Schizosaccharomyces pombe Mitophagy receptor atg43 (atg43)

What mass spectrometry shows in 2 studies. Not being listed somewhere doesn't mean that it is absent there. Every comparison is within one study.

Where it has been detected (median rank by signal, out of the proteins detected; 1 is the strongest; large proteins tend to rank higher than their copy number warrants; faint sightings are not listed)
  cultured cells  no. 1600 of 2300 (1 study)

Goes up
  Schizosaccharomyces pombe whole-cell lysates | phosphate-free medium for 4 h vs before starvation | 2.9-fold
  Schizosaccharomyces pombe whole-cell lysates | phosphate-free medium for 8 h vs before starvation | 4.2-fold
  Schizosaccharomyces pombe whole-cell lysates | phosphate-free medium for 12 h vs before starvation | 7-fold
  Schizosaccharomyces pombe whole-cell lysates | phosphate-free medium for 24 h vs before starvation | 11-fold